# Human iPSC-derived cortical neurons exposed to multiple system atrophy-derived alpha-synuclein fibrils

This experiment used cortical neurons derived from a pool of healthy-donor iPSCs. They were treated for 24 h with PBS or with alpha-synuclein fibrils amplified by protein misfolding cyclic amplification (PMCA) from brain homogenates of multiple system atrophy patients. Such fibrils carry a structure distinct from those seeded by Parkinson's disease or Lewy body dementia material. Protein levels come from the trypsin-only reference arm of a LiP-MS workflow.

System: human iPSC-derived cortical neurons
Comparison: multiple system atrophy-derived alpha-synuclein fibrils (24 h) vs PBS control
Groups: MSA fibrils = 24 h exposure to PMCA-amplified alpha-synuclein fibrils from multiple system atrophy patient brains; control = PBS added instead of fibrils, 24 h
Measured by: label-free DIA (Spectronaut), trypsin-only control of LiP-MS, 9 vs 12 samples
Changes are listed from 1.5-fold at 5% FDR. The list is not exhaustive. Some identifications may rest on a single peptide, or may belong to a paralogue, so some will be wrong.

Of 6329 proteins compared, 1 was higher and none lower in “MSA fibrils” than in “control”.

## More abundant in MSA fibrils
SNCA — 4.5-fold, 9/9 agree

Higher alpha-synuclein here mainly reflects the fibrils added to the culture rather than the neurons' own production. WD repeat-containing protein 35 is a component of the IFT-A intraflagellar transport complex needed for primary cilia. It falls modestly.